Neurospora crassa NCU05881 (DUF500 and UBA/TS-N domain-containing protein)

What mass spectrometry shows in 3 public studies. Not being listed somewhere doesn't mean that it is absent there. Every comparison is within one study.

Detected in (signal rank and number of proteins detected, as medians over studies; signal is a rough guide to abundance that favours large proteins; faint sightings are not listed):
- cultured cells — rank 1200 of 3200 (2 studies, 1100 to 1300)
- mycelium — rank 1400 of 3600 (1 study)
- conidia — rank 1600 of 3600 (1 study)